Title: Rattus norvegicus Pus7 (Pseudouridylate synthase 7 homolog)

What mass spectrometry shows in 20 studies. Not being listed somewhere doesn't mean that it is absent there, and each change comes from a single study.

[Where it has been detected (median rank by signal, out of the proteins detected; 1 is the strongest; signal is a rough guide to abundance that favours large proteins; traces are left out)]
heart primordium | #1500 of 7200 (1 study)
RCS cells | #1000 of 3400 (1 study)
PC12 cells | #1300 of 3700 (2 studies, 810 to 1800)
primitive heart tube | #2100 of 7100 (1 study)
cultured neuronal cells | #1900 of 6300 (1 study)
INS-1 cells | #1800 of 5000 (1 study)
Sertoli cells | #1800 of 4400 (1 study)
INS-1E cells | #2900 of 10000 (1 study)
R28 cells | #2000 of 4200 (1 study)
ovary | #1600 of 2400 (1 study)
NR8383 cells | #2600 of 6000 (1 study)
spermatids | #2200 of 4200 (1 study)
astrocytes | #2100 of 3700 (1 study)
spermatocytes | #2600 of 4300 (1 study)
liver | #3100 of 5900 (2 studies, 2900 to 3200)
thymus | #2700 of 3800 (1 study)
testis | #3700 of 5600 (1 study)
bone marrow mesenchymal stromal cells | #4600 of 7300 (1 study)
neurointermediate lobe of pituitary | #5200 of 7800 (1 study)

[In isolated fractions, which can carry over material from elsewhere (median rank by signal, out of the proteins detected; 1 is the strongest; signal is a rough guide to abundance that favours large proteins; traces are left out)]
INS-1E cells, cytoplasm | #1400 of 6800 (1 study)

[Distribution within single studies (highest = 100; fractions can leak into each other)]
fractions of INS-1E cells: cytoplasm 100, whole 34, membranes 6, nucleus 2

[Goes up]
7-day myotubes vs undifferentiated myoblasts — membrane-enriched fraction of rat L6 myoblast cell line differentiated into myotubes — 1.3x (n=3)

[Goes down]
angiotumoroid (tumor cells plus microvascular fragments) vs tumor cell spheroid — angiotumoroids of primary rat breast tumor cells co-cultured with adipose-derived microvascular fragments in low-attachment culture vs spheroids of primary rat breast tumor cells grown in low-attachment culture — 1.9x (n=4)

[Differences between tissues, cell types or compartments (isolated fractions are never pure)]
cytoplasm vs total lysate — Rattus norvegicus INS-1E cells — 2.2x higher (n=3)
membrane fraction vs total lysate — Rattus norvegicus INS-1E cells — 7x lower (n=3)
nucleus vs total lysate — Rattus norvegicus INS-1E cells — 15x lower (n=3)